**ppil1, Peptidyl-prolyl cis-trans isomerase in Danio rerio [Q3KR14]**

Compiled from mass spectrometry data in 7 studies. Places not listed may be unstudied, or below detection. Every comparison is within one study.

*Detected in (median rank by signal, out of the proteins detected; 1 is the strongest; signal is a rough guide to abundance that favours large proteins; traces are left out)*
- embryo — #1000 of 3800 (1 study)
- sperm — #1600 of 4700 (1 study)
- liver — #1900 of 5200 (1 study)
- endothelial cells — #1200 of 2000 (1 study)
- larval trunk — #2400 of 5700 (1 study)
- PAC2 cells — #2600 of 6400 (1 study)
- atrium — #2700 of 5300 (1 study)
- ventricle — #3000 of 5000 (1 study)